== Homo sapiens KLHL9 Kelch-like protein 9 ==

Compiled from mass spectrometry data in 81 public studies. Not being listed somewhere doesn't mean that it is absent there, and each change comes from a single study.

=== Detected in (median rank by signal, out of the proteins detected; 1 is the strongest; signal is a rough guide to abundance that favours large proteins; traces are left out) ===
• HMy2.C1R cells; rank 1600 of 7700 (1 study)
• Flp-In T-REx 293 cells; rank 2800 of 8300 (1 study)
• iPSC-derived dopaminergic neurons; rank 3100 of 8800 (1 study)
• glioma stem cells; rank 3100 of 7000 (1 study)
• BT40 cells; rank 2500 of 4600 (1 study)
• kidney tubular epithelial cells; rank 3900 of 9200 (1 study)
• IMR-90 cells; rank 3700 of 7500 (1 study)
• embryonic stem cells; rank 4100 of 9000 (1 study)
• Mast97 cells; rank 4100 of 8700 (1 study)
• PC-3 cells; rank 4200 of 9000 (1 study)
• cholangiocytes; rank 3800 of 7500 (1 study)
• D283 Med cells; rank 4400 of 9600 (1 study)
• foreskin fibroblasts; rank 4200 of 9000 (1 study)
• MAST109 cells; rank 4300 of 8700 (1 study)
• LNCaP cells; rank 4400 of 8800 (1 study)
• lymphoma cell lines; rank 4500 of 9100 (1 study)
• HEK293T cells; rank 4400 of 8500 (7 studies, 3100 to 5900)
• HEK293 cells; rank 4100 of 7500 (3 studies, 3000 to 4400)
• A549 cells; rank 4600 of 9300 (3 studies, 2200 to 6000)
• BE(2)-C cells; rank 4200 of 7400 (1 study)
• U2OS cells; rank 4600 of 8700 (3 studies, 4600 to 6200)
• embryoid bodies; rank 4800 of 9500 (1 study)
• AC16 cells; rank 4000 of 6500 (2 studies, 3700 to 4300)
• BT-549 cells; rank 4300 of 7500 (1 study)
• induced pluripotent stem cells; rank 4500 of 8100 (3 studies, 2800 to 4900)
• A375 cells; rank 4400 of 7500 (2 studies, 3900 to 4900)
• MelJuSo cells; rank 4200 of 6700 (1 study)
• NCI-H660 cells; rank 5100 of 9500 (1 study)
• cerebral organoids; rank 4700 of 7800 (1 study)
• MRC-5 cells; rank 4100 of 5900 (1 study)
• SH-SY5Y cells; rank 4900 of 8400 (3 studies)
• KM12C cells; rank 4400 of 6800 (1 study)
• hTERT RPE-1 cells; rank 4600 of 7100 (1 study)
• fibroblasts; rank 4900 of 7600 (1 study)
• HCT116 cells; rank 5400 of 8700 (2 studies)
• KCNR cells; rank 5400 of 8700 (1 study)
• OV231 cells; rank 4900 of 7200 (1 study)
• MEL202 R625G-DEG cells; rank 5300 of 7900 (1 study)
• HMC3 cells; rank 5300 of 8100 (2 studies, 5200 to 5500)
• iPSC-derived neuronal cells; rank 5200 of 7600 (1 study)
• DLD-1 cells; rank 5800 of 9300 (2 studies, 5600 to 6000)
• EA.hy926 cells; rank 5400 of 7900 (2 studies, 4500 to 6200)
• HT-29 cells; rank 5600 of 8600 (2 studies, 4600 to 6600)
• SNU-C5 cells (Homo sapiens with Escherichia coli); rank 5800 of 9100 (1 study)
• SNU-C5 cells; rank 5400 of 8000 (1 study)
• SW1463 cells; rank 5800 of 8600 (1 study)
• colorectal tumor; rank 6800 of 10000 (1 study)

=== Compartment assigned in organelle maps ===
• cytosol; NCI-H2009 cells
• cytosol, including cytoskeleton; MCF7 cells
• lysosome; HEK293 cells

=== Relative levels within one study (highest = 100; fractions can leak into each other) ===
• BT-549 cells 100, HCC1937 cells 78, HCC70 cells 77, LCC2 cells 76, down to MCF7 cells 48
• BT-549 cells 100, HCC2157 cells 91, HCC1599 cells 79, SUM185PE cells 61, down to MDA-MB-231 cells 36

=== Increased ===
• primary B cells isolated from human peripheral blood and cultured; EBV infection (2 days) vs uninfected: 3.4× (n=3)
• primary B cells isolated from human peripheral blood and cultured; EBV infection (4 days) vs uninfected: 2.3× (n=3)
• primary B cells isolated from human peripheral blood and cultured; EBV infection (7 days) vs uninfected: 2.4× (n=3)
• primary B cells isolated from human peripheral blood and cultured; EBV infection (14 days) vs uninfected: 2.6× (n=3)
• human HCT116 colorectal cancer cells; BRG1 knockout after 8 months vs early time point: 1.3× (n=2)
• human HEK293T cells; MLN4924 (2 µM, 24 h) vs DMSO: 2.1× (n=3)
• human HEK293T cells; MG132 vs DMSO in cysteine-free medium: 3.2× (n=4)
• human HEK293T cells; MLN4924 vs DMSO in cysteine-free medium: 2.1× (n=4)
• H9 human embryonic stem cells differentiating into induced neurons by NGN2 induction; day 1 vs day 0 of neuronal differentiation: 1.3× (n=2)
• H9 human embryonic stem cells differentiating into induced neurons by NGN2 induction; day 8 vs day 0 of neuronal differentiation: 1.3× (n=2)
• H9 human embryonic stem cells differentiating into induced neurons by NGN2 induction; day 10 vs day 0 of neuronal differentiation: 1.3× (n=2)
• H9 human embryonic stem cells differentiating into induced neurons by NGN2 induction; day 12 vs day 0 of neuronal differentiation: 1.4× (n=2)
• human iPSC-derived cells carrying doxycycline-inducible NGN2, cultured feeder-free; day 7 of neuronal induction vs undifferentiated iPSCs: 1.6× (n=3)
• human iPSC-derived cells carrying doxycycline-inducible NGN2, cultured feeder-free; day 14 of neuronal induction vs undifferentiated iPSCs: 1.6× (n=3)
• human KOLF2.1J iPSCs differentiated into neurons in culture; day 7 of neuronal differentiation vs undifferentiated iPSCs: 1.6× (n=5)
• human KOLF2.1J iPSCs differentiated into neurons in culture; day 10 of neuronal differentiation vs undifferentiated iPSCs: 2.3× (n=5)
• human KOLF2.1J iPSCs differentiated into neurons in culture; day 14 of neuronal differentiation vs undifferentiated iPSCs: 1.8× (n=5)
• human KOLF2.1J iPSCs differentiated into neurons in culture; day 21 of neuronal differentiation vs undifferentiated iPSCs: 1.8× (n=5)
• human NB1 neuroblastoma cells; ALKAL2 with lorlatinib vs ALKAL2 alone, 24 h: 1.3× (n=2)
• human ReNcell neural stem cells differentiated into neurons; day 18 vs day 0 of neuronal induction, 3D culture: 1.3× (n=2)
• human UM-Chor1 chordoma cells expressing Cas9; TBXT-inhibiting DARPin D4 vs control DARPin E3_5, both with non-targeting sgRNA: 1.9× (n=3)

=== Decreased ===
• human HEK293 cells; FLAG-UPF3A overexpression vs wild type: quantified only in wild type (n=4)
• human HEK293 cells; BI03058451 (1 µM, 24 h) vs DMSO: 1.9× (n=3)
• human HEK293 cells; cycloheximide (100 µg/ml, 24 h) vs DMSO: 1.8× (n=3)
• human HEK293 cells; CC-885 (1 µM, 24 h) vs DMSO: 1.7× (n=3)
• human HEK293 wild-type cells; hypoxia (1% O2, 1 week) vs normoxia (21% O2): 2.2× (n=3)
• human HEK cells with inducible His-tagged SPG7; doxycycline-induced SPG7 E409Q vs uninduced (DMSO): 1.5× (n=5)
• human HepG2 hepatoma cells; acetaminophen plus interleukin-6 vs interleukin-6 alone: 1.7× (n=3)
• human HMC3 microglial cells; narciclasine (24 h) vs DMSO: 2.9× (n=3)
• induced hepatocytes differentiated from human iPSCs in culture vs human induced pluripotent stem cells; induced hepatocytes vs iPSCs, both control: quantified only in iPSC control (n=5)
• human induced pluripotent stem cells 201B7 vs human dermal fibroblasts HDF1388 in culture; iPSC 201B7 vs parental dermal fibroblasts: 14× (n=3)
• human Ff-I01 iPSCs differentiated into hepatocyte-like cells in 2D culture; day 7 of differentiation vs day 0 iPSCs: 1.3× (n=3)
• human Ff-I01 iPSCs differentiated into hepatocyte-like cells in 2D culture; day 17 of differentiation vs day 0 iPSCs: 1.9× (n=2)
• immortalized human KM155C25 skeletal muscle satellite cells; differentiation day 1 (24 h) vs proliferating myoblasts (day -1): 1.4× (n=3)
• immortalized human KM155C25 skeletal muscle satellite cells; differentiation day 3 (72 h) vs proliferating myoblasts (day -1): 1.5× (n=3)
• immortalized human KM155C25 skeletal muscle satellite cells; differentiation day 4 (96 h) vs proliferating myoblasts (day -1): 1.5× (n=3)
• human LNCaP cells; compound T (48 h) vs DMSO: 4.5× (n=3)
• human OV231 ovarian cancer cells; wheldone (1 µM, 24 h) vs DMSO: 1.6× (n=3)
• human PC3 cells; compound T (48 h) vs DMSO: 2.7× (n=3)
• human U251 glioblastoma cells under continuous temozolomide treatment; temozolomide for 3 days vs untreated: 1.9× (n=5)
• human U251 glioblastoma cells under continuous temozolomide treatment; temozolomide for 6 days vs untreated: 3.2× (n=5)
• human U251 glioblastoma cells under continuous temozolomide treatment; temozolomide for 10 days vs untreated: 1.9× (n=5)
• human U251 glioblastoma cells under continuous temozolomide treatment; temozolomide for 13 days vs untreated: 1.6× (n=5)

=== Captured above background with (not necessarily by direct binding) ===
• anti-GFP pull-downs from human HEK293 cells; GFP-NRBP1 pull-down vs wild-type cells (no GFP), untreated: 2.3× (n=5, technical repeats)
• anti-GFP pull-downs from human HEK293 cells; GFP-NRBP1 pull-down vs wild-type cells (no GFP), both treated with 0.5 M sorbitol for 30 min: quantified only in GFP-NRBP1 sorbitol (n=5, technical repeats)
• streptavidin pull-downs of biotinylated proteins from human Flp-In T-REx 293 cells expressing TurboID fusions; TurboID-TMEM192 vs cytosolic TurboID-NES, both after starvation and replenishment: quantified only in TMEM192 replenished (n=3)
• streptavidin pull-downs of biotinylated proteins from human HEK-293T cells transduced with lentiviral constructs; TurboID::SQSTM1 pull-down vs TurboID alone: 6.6× (n=4)

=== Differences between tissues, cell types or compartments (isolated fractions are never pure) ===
• Homo sapiens A549 cells; late vs early endosomes, infected without amphotericin B: 2.8× higher (n=3)

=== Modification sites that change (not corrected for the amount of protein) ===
• S603 phosphorylation (Q9P2J3): human RPE1 epithelial cells; DYRK1B-SFB overexpression (doxycycline, 36 h) vs DYRK1B control line: 1.6× higher (n=2)